5569076 (RNA helicase), Aedes aegypti

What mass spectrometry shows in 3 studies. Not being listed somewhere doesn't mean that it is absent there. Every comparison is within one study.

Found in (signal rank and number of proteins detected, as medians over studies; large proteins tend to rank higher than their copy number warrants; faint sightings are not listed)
  Aag-2 cells [#420 of 1400 (1 study)]
  Aag-2 cells (Aedes aegypti with Chikungunya virus) [#400 of 1300 (1 study)]
  midgut [#710 of 2900 (1 study)]
  testis (Aedes aegypti with Wolbachia pipientis) [#860 of 2400 (1 study)]

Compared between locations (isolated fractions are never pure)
  early embryo vs testis, in Aedes aegypti: quantified only in testis (n=3)